Dual specificity protein phosphatase (Dusp5) in Mus musculus [Q1HL35]

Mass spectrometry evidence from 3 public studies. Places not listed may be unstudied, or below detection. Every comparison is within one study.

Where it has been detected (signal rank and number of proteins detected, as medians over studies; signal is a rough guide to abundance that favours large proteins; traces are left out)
• CD8+ T cells | no. 5200 of 7900 (1 study)

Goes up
• CD3/CD28 activation for 24 h vs non-stimulated, empty vector, in primary CD4+ T cells from mice transduced with an empty vector: 2.6x (n=4)
• CD3/CD28 activation for 48 h vs non-stimulated, empty vector, in primary CD4+ T cells from mice transduced with an empty vector: 2.3x (n=4)
• Usp30 knockout vs wild type, both restimulated with anti-CD3 for 4.5 h, in in vitro activated cytotoxic T lymphocytes from mouse, maintained in IL-2: 1.6x (n=4)
• anti-CD3 restimulation (4.5 h) vs IL-2 maintained unstimulated, both untreated, in mouse cytotoxic T lymphocytes (CD8+ effector T cells) expanded in culture: 6.4x (n=4)

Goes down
• cycloheximide vs none, during 4.5 h anti-CD3 restimulation, Usp30 knockout, in in vitro activated cytotoxic T lymphocytes from mouse, maintained in IL-2: 14x (n=4)